## NADH-cytochrome b5 reductase (RHTO_06231), Rhodotorula toruloides

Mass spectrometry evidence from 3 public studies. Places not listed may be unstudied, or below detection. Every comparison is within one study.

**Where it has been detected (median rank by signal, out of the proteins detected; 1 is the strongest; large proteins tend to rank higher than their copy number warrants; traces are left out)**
* cultured cells  rank 590 of 2800 (3 studies, 440 to 680)

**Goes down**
* Rhodotorula toruloides cells grown on xylose in batch bioreactors | 120 h stationary phase vs 48 h exponential phase | 1.5× (n=3)
* Rhodotorula toruloides cells grown on xylose in batch bioreactors | 168 h late stationary phase vs 48 h exponential phase | 1.5× (n=3)